Title: 20 kDa chaperonin (PF3D7_1333000), Plasmodium falciparum

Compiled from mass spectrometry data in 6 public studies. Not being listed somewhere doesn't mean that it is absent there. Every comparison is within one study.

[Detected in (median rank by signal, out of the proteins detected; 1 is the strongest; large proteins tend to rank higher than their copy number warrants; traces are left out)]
asexual blood stage (Plasmodium falciparum with Homo sapiens) | rank 370 of 5900 (1 study)
cultured cells | rank 320 of 3800 (2 studies, 250 to 390)
gametocytes | rank 460 of 4300 (1 study)
stage V gametocytes | rank 340 of 2300 (1 study)
cultured cells (Plasmodium falciparum with Homo sapiens) | rank 380 of 2500 (1 study)

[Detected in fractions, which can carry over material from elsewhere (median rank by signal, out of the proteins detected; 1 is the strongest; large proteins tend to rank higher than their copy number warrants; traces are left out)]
gametocytes, 45-60% sucrose fraction | rank 130 of 1700 (1 study)
gametocytes, 35-45% sucrose fraction | rank 140 of 1700 (1 study)
gametocytes, 25-35% sucrose fraction | rank 170 of 1600 (1 study)

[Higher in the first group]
Plasmodium falciparum gametocytes in cultured human red blood cells | GD1 knockout vs wild type, day 3 | 1.6-fold (n=5)

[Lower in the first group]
Plasmodium falciparum IGP2 gametocytes in cultured human red blood cells | DPL deletion vs wild type, day 6 | 1.5-fold (n=4)
Plasmodium falciparum IGP2 gametocytes in cultured human red blood cells | DPL deletion vs wild type, day 9 | 1.7-fold (n=4)